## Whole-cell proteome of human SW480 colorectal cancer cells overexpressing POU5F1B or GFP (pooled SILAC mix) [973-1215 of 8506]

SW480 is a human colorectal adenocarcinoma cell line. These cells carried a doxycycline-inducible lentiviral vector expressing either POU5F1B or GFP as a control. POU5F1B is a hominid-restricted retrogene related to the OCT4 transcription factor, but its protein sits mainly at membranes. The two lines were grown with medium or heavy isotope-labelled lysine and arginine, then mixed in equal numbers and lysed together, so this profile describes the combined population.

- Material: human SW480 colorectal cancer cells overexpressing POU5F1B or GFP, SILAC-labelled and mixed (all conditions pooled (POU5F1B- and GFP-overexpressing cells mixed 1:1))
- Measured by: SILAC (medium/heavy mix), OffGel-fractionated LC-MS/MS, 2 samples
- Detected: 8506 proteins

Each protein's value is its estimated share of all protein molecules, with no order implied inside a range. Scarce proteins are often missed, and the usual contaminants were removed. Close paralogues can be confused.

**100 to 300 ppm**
AARS1 (Alanine--tRNA ligase, cytoplasmic) [P49588]; ACAA2 (3-ketoacyl-CoA thiolase, mitochondrial) [P42765]; ACP1 (Low molecular weight phosphotyrosine protein phosphatase) [P24666]; ACTR1A (Alpha-centractin) [P61163]; AFAP1L2 (Actin filament-associated protein 1-like 2) [Q8N4X5]; AGPS (Alkyldihydroxyacetonephosphate synthase, peroxisomal) [O00116]; AHCYL1 (S-adenosylhomocysteine hydrolase-like protein 1) [O43865]; AIMP1 (Aminoacyl tRNA synthase complex-interacting multifunctional protein 1) [Q12904]; AIP (AH receptor-interacting protein) [O00170]; AKR1A1 (Aldo-keto reductase family 1 member A1) [P14550]; AKR7A2 (Aflatoxin B1 aldehyde reductase member 2) [O43488]; ALDH18A1 (Delta-1-pyrroline-5-carboxylate synthase) [P54886]; ALDH2 (Aldehyde dehydrogenase, mitochondrial) [P05091]; ALDH9A1 (4-trimethylaminobutyraldehyde dehydrogenase) [P49189]; ANXA4 (Annexin A4) [P09525]; ANXA7 (Annexin A7) [P20073]; AP2A1 (AP-2 complex subunit alpha-1) [O95782]; AP2M1 (AP-2 complex subunit mu) [Q96CW1]; AP2S1 (AP-2 complex subunit sigma) [P53680]; APEH (Acylamino-acid-releasing enzyme) [P13798]; APOBEC3C (DNA dC->dU-editing enzyme APOBEC-3C) [Q9NRW3]; ARF6 (ADP-ribosylation factor 6) [P62330]; ARL8B (ADP-ribosylation factor-like protein 8B) [Q9NVJ2]; ARMC10 (Armadillo repeat-containing protein 10) [Q8N2F6]; ATP6V1E1/ATP6V1E2 (V-type proton ATPase subunit E 1) [P36543]; ATXN2L (Ataxin-2-like protein) [Q8WWM7]; BAG2 (BAG family molecular chaperone regulator 2) [O95816]; BUD23 (18S rRNA (guanine-N(7))-methyltransferase) [O43709]; C11orf98 (Uncharacterized protein C11orf98) [E9PRG8].
CAPG (Macrophage-capping protein) [P40121]; CAVIN1 (Caveolae-associated protein 1) [Q6NZI2]; CCDC47 (PAT complex subunit CCDC47) [Q96A33]; CDC5L (Cell division cycle 5-like protein) [Q99459]; CDK2 (Cyclin-dependent kinase 2) [P24941]; CDV3 (Protein CDV3 homolog) [Q9UKY7]; CHD4 (Chromodomain-helicase-DNA-binding protein 4) [Q14839]; CHLSN (Protein cholesin) [Q9BRJ6]; CHMP1A (Charged multivesicular body protein 1a) [Q9HD42]; CLINT1 (Clathrin interactor 1) [Q14677]; CMPK1 (UMP-CMP kinase) [P30085]; CNDP2 (Cytosolic non-specific dipeptidase) [Q96KP4]; CNP (2',3'-cyclic-nucleotide 3'-phosphodiesterase) [P09543]; COPS3 (COP9 signalosome complex subunit 3) [Q9UNS2]; COPS4 (COP9 signalosome complex subunit 4) [Q9BT78]; COX5B (Cytochrome c oxidase subunit 5B, mitochondrial) [P10606]; CPNE3 (Copine-3) [O75131]; CPSF6 (Cleavage and polyadenylation specificity factor subunit 6) [Q16630]; CZIB (CXXC motif containing zinc binding protein) [Q9NWV4]; DBNL (Drebrin-like protein) [Q9UJU6]; DDX46 (Probable ATP-dependent RNA helicase DDX46) [Q7L014]; DDX47 (Probable ATP-dependent RNA helicase DDX47) [Q9H0S4]; DIABLO (Diablo IAP-binding mitochondrial protein) [Q9NR28]; DLAT (Dihydrolipoyllysine-residue acetyltransferase component of pyruvate dehydrogenase complex, mitochondrial) [P10515]; DLG1 (Disks large homolog 1) [Q12959]; DNAJA2 (DnaJ homolog subfamily A member 2) [O60884]; DSP (Desmoplakin) [P15924]; DUSP3 (Dual specificity protein phosphatase 3) [P51452]; DYNC1I2 (Cytoplasmic dynein 1 intermediate chain 2) [Q13409].
ECHS1 (Enoyl-CoA hydratase, mitochondrial) [P30084]; EHD4 (EH domain-containing protein 4) [Q9H223]; EIF3K (Eukaryotic translation initiation factor 3 subunit K) [Q9UBQ5]; EIF4B (Eukaryotic translation initiation factor 4B) [P23588]; EMD (Emerin) [P50402]; EMG1 (Ribosomal RNA small subunit methyltransferase NEP1) [Q92979]; ERGIC1 (Endoplasmic reticulum-Golgi intermediate compartment protein 1) [Q969X5]; FAHD2A (Oxaloacetate tautomerase FAHD2A, mitochondrial) [Q96GK7]; FARSB (Phenylalanine--tRNA ligase beta subunit) [Q9NSD9]; FTL (Ferritin light chain) [P02792]; FUBP3 (Far upstream element-binding protein 3) [Q96I24]; GCLM (Glutamate--cysteine ligase regulatory subunit) [P48507]; GET3 (ATPase GET3) [A5PJI5]; GFPT1 (Glutamine--fructose-6-phosphate aminotransferase [isomerizing] 1) [Q06210]; GLRX5 (Glutaredoxin-related protein 5, mitochondrial) [Q86SX6]; GLUD1/GLUD2 (Glutamate dehydrogenase 1, mitochondrial) [P00367]; GMPR2 (GMP reductase 2) [Q9P2T1]; GNB1 (Guanine nucleotide-binding protein G(I)/G(S)/G(T) subunit beta-1) [P62873]; GNG5 (Guanine nucleotide-binding protein G(I)/G(S)/G(O) subunit gamma-5) [P63218]; GNPNAT1 (Glucosamine 6-phosphate N-acetyltransferase) [Q96EK6]; GOSR2 (Golgi SNAP receptor complex member 2) [O14653]; GRSF1 (G-rich sequence factor 1) [Q12849]; GRWD1 (Glutamate-rich WD repeat-containing protein 1) [Q9BQ67]; GSKIP (GSK3B-interacting protein) [Q9P0R6]; GSTZ1 (Maleylacetoacetate isomerase) [O43708]; H1-10 (Histone H1.10) [Q92522]; HACD3 (Very-long-chain (3R)-3-hydroxyacyl-CoA dehydratase 3) [Q9P035]; HAT1 (Histone acetyltransferase type B catalytic subunit) [O14929]; HDAC2 (Histone deacetylase 2) [Q92769].
HIBCH (3-hydroxyisobutyryl-CoA hydrolase, mitochondrial) [Q6NVY1]; HINT2 (Adenosine 5'-monophosphoramidase HINT2) [Q9BX68]; HLA-A (HLA class I histocompatibility antigen, A alpha chain) [P04439]; HPCAL1 (Hippocalcin-like protein 1) [P37235]; HTATIP2 (Protein HTATIP2) [Q9BUP3]; IDE (Insulin-degrading enzyme) [P14735]; IDH2 (Isocitrate dehydrogenase [NADP], mitochondrial) [P48735]; IFT25 (Intraflagellar transport protein 25 homolog) [Q9Y547]; IGF2BP2 (Insulin-like growth factor 2 mRNA-binding protein 2) [Q9Y6M1]; ILK (Scaffold protein ILK) [Q13418]; IMPDH1 (Inosine-5'-monophosphate dehydrogenase 1) [P20839]; ISOC2 (Isochorismatase domain-containing protein 2) [Q96AB3]; ITGB1 (Integrin beta-1) [P05556]; KIF5B (Kinesin-1 heavy chain) [P33176]; KTN1 (Kinectin) [Q86UP2]; LAMP2 (Lysosome-associated membrane glycoprotein 2) [P13473]; LAMTOR1 (Ragulator complex protein LAMTOR1) [Q6IAA8]; LARS1 (Leucine--tRNA ligase, cytoplasmic) [Q9P2J5]; LLPH (Protein LLP homolog) [Q9BRT6]; LYPLA2 (Acyl-protein thioesterase 2) [O95372]; M6PR (Cation-dependent mannose-6-phosphate receptor) [P20645]; MARS1 (Methionine--tRNA ligase, cytoplasmic) [P56192]; MAT2B (Methionine adenosyltransferase 2 subunit beta) [Q9NZL9]; MPDU1 (Mannose-P-dolichol utilization defect 1 protein) [O75352]; MRPS22 (Small ribosomal subunit protein mS22) [P82650]; MRPS6 (Small ribosomal subunit protein bS6m) [P82932]; MTAP (S-methyl-5'-thioadenosine phosphorylase) [Q13126]; MTCH2 (Mitochondrial carrier homolog 2) [Q9Y6C9]; MTPN (Myotrophin) [P58546].
MTX2 (Metaxin-2) [O75431]; MYBBP1A (Myb-binding protein 1A) [Q9BQG0]; NAA15 (N-alpha-acetyltransferase 15, NatA auxiliary subunit) [Q9BXJ9]; NAPG (Gamma-soluble NSF attachment protein) [Q99747]; NARS1 (Asparagine--tRNA ligase, cytoplasmic) [O43776]; NASP (Nuclear autoantigenic sperm protein) [P49321]; NAT10 (RNA cytidine acetyltransferase) [Q9H0A0]; NAXE (NAD(P)H-hydrate epimerase) [Q8NCW5]; NCLN (BOS complex subunit NCLN) [Q969V3]; NDUFA3 (NADH dehydrogenase [ubiquinone] 1 alpha subcomplex subunit 3) [O95167]; NDUFA5 (NADH dehydrogenase [ubiquinone] 1 alpha subcomplex subunit 5) [Q16718]; NDUFV1 (NADH dehydrogenase [ubiquinone] flavoprotein 1, mitochondrial) [P49821]; NHERF1 (Na(+)/H(+) exchange regulatory cofactor NHE-RF1) [O14745]; NHP2 (H/ACA ribonucleoprotein complex subunit 2) [Q9NX24]; NOP16 (Nucleolar protein 16) [Q9Y3C1]; NPM3 (Nucleoplasmin-3) [O75607]; NSF (Vesicle-fusing ATPase) [P46459]; NSUN2 (RNA cytosine C(5)-methyltransferase NSUN2) [Q08J23]; NUBP2 (Cytosolic Fe-S cluster assembly factor NUBP2) [Q9Y5Y2]; NUP93 (Nuclear pore complex protein Nup93) [Q8N1F7]; OCIAD1 (OCIA domain-containing protein 1) [Q9NX40]; OPA1 (Dynamin-like GTPase OPA1, mitochondrial) [O60313]; PABPC4 (Polyadenylate-binding protein 4) [Q13310]; PACSIN2 (Protein kinase C and casein kinase substrate in neurons protein 2) [Q9UNF0]; PCNP (PEST proteolytic signal-containing nuclear protein) [Q8WW12]; PCYOX1 (Prenylcysteine oxidase 1) [Q9UHG3]; PDLIM4 (PDZ and LIM domain protein 4) [P50479]; PDXK (Pyridoxal kinase) [O00764]; PEF1 (Peflin) [Q9UBV8].
PEPD (Xaa-Pro dipeptidase) [P12955]; PFKM (ATP-dependent 6-phosphofructokinase, muscle type) [P08237]; PGRMC1 (Membrane-associated progesterone receptor component 1) [O00264]; PGRMC2 (Membrane-associated progesterone receptor component 2) [O15173]; PLS3 (Plastin-3) [P13797]; PNPT1 (Polyribonucleotide nucleotidyltransferase 1, mitochondrial) [Q8TCS8]; POLR1C (DNA-directed RNA polymerases I and III subunit RPAC1) [O15160]; POU5F1B/POU5F1 (POU domain, class 5, transcription factor 1B) [Q06416]; PPID (Peptidyl-prolyl cis-trans isomerase D) [Q08752]; PPM1G (Protein phosphatase 1G) [O15355]; PPP1CB (Serine/threonine-protein phosphatase PP1-beta catalytic subunit) [P62140]; PPP5C (Serine/threonine-protein phosphatase 5) [P53041]; PRKAR2A (cAMP-dependent protein kinase type II-alpha regulatory subunit) [P13861]; PRMT3 (Protein arginine N-methyltransferase 3) [O60678]; PRPF6 (Pre-mRNA-processing factor 6) [O94906]; PSIP1 (PC4 and SFRS1-interacting protein) [O75475]; PSMD10 (26S proteasome non-ATPase regulatory subunit 10) [O75832]; PSMG1 (Proteasome assembly chaperone 1) [O95456]; PSPC1 (Paraspeckle component 1) [Q8WXF1]; PUF60 (Poly(U)-binding-splicing factor PUF60) [Q9UHX1]; PUM3 (Pumilio homolog 3) [Q15397]; PYGB (Glycogen phosphorylase, brain form) [P11216]; RAB18 (Ras-related protein Rab-18) [Q9NP72]; RAB1B (Ras-related protein Rab-1B) [Q9H0U4]; RAB8A (Ras-related protein Rab-8A) [P61006]; RALA (Ras-related protein Ral-A) [P11233]; RBM12 (RNA-binding protein 12) [Q9NTZ6]; RER1 (Protein RER1) [O15258]; RFC2 (Replication factor C subunit 2) [P35250].
RFC3 (Replication factor C subunit 3) [P40938]; RNASEH2A (Ribonuclease H2 subunit A) [O75792]; RNASEH2C (Ribonuclease H2 subunit C) [Q8TDP1]; RNPS1 (RNA-binding protein with serine-rich domain 1) [Q15287]; RPE (Ribulose-phosphate 3-epimerase) [Q96AT9]; RPL29 (Large ribosomal subunit protein eL29) [P47914]; RRBP1 (Ribosome-binding protein 1) [Q9P2E9]; SAMHD1 (Deoxynucleoside triphosphate triphosphohydrolase SAMHD1) [Q9Y3Z3]; SAP18 (Histone deacetylase complex subunit SAP18) [O00422]; SDHB (Succinate dehydrogenase [ubiquinone] iron-sulfur subunit, mitochondrial) [P21912]; SDHC (Succinate dehydrogenase cytochrome b560 subunit, mitochondrial) [Q99643]; SEC22B (Vesicle-trafficking protein SEC22b) [O75396]; SELENOH (Selenoprotein H) [Q8IZQ5]; SERPINB6 (Serpin B6) [P35237]; SF3B5 (Splicing factor 3B subunit 5) [Q9BWJ5]; SFXN3 (Sideroflexin-3) [Q9BWM7]; SKIC8 (Superkiller complex protein 8) [Q9GZS3]; SLC16A1 (Monocarboxylate transporter 1) [P53985]; SLC25A11 (Mitochondrial 2-oxoglutarate/malate carrier protein) [Q02978]; SMC1A (Structural maintenance of chromosomes protein 1A) [Q14683]; SMC2 (Structural maintenance of chromosomes protein 2) [O95347]; SMC3 (Structural maintenance of chromosomes protein 3) [Q9UQE7]; SMC4 (Structural maintenance of chromosomes protein 4) [Q9NTJ3]; SMS (Spermine synthase) [P52788]; SNRPA (U1 small nuclear ribonucleoprotein A) [P09012]; SNRPC (U1 small nuclear ribonucleoprotein C) [P09234]; SNX3 (Sorting nexin-3) [O60493]; SOD2 (Superoxide dismutase [Mn], mitochondrial) [P04179]; SPR (Sepiapterin reductase) [P35270].
SQSTM1 (Sequestosome-1) [Q13501]; SRI (Sorcin) [P30626]; SRP68 (Signal recognition particle subunit SRP68) [Q9UHB9]; SRP72 (Signal recognition particle subunit SRP72) [O76094]; STK26 (Serine/threonine-protein kinase 26) [Q9P289]; SUCLA2 (Succinate--CoA ligase [ADP-forming] subunit beta, mitochondrial) [Q9P2R7]; TBL2 (Transducin beta-like protein 2) [Q9Y4P3]; TBRG4 (FAST kinase domain-containing protein 4) [Q969Z0]; TCERG1 (Transcription elongation regulator 1) [O14776]; TFAM (Transcription factor A, mitochondrial) [Q00059]; TFIP11 (Tuftelin-interacting protein 11) [Q9UBB9]; TIAL1 (Nucleolysin TIAR) [Q01085]; TIMM13 (Mitochondrial import inner membrane translocase subunit Tim13) [Q9Y5L4]; TIPRL (TIP41-like protein) [O75663]; TJP2 (Tight junction protein 2) [Q9UDY2]; TK1 (Thymidine kinase, cytosolic) [P04183]; TM9SF2 (Transmembrane 9 superfamily member 2) [Q99805]; TMED10 (Transmembrane emp24 domain-containing protein 10) [P49755]; TMOD3 (Tropomodulin-3) [Q9NYL9]; TNPO1 (Transportin-1) [Q92973]; TOMM70 (Mitochondrial import receptor subunit TOM70) [O94826]; TOP2A (DNA topoisomerase 2-alpha) [P11388]; TRIM25 (E3 ubiquitin/ISG15 ligase TRIM25) [Q14258]; TSFM (Elongation factor Ts, mitochondrial) [P43897]; TTLL12 (Tubulin--tyrosine ligase-like protein 12) [Q14166]; UBAP2L (Ubiquitin-associated protein 2-like) [Q14157]; UBE2H (Ubiquitin-conjugating enzyme E2 H) [P62256]; UBE2K (Ubiquitin-conjugating enzyme E2 K) [P61086]; UBFD1 (Ubiquitin domain-containing protein UBFD1) [O14562].
UBL4A (Ubiquitin-like protein 4A) [P11441]; UBQLN4 (Ubiquilin-4) [Q9NRR5]; UFD1 (Ubiquitin recognition factor in ER-associated degradation protein 1) [Q92890]; VPS29 (Vacuolar protein sorting-associated protein 29) [Q9UBQ0]; VPS35 (Vacuolar protein sorting-associated protein 35) [Q96QK1]; VRK1 (Serine/threonine-protein kinase VRK1) [Q99986]; VTI1B (Vesicle transport through interaction with t-SNAREs homolog 1B) [Q9UEU0]; WDR12 (Ribosome biogenesis protein WDR12) [Q9GZL7]; XRN2 (5'-3' exoribonuclease 2) [Q9H0D6]; ZAP70 (Tyrosine-protein kinase ZAP-70) [P43403]; ZNF622 (Cytoplasmic 60S subunit biogenesis factor ZNF622) [Q969S3].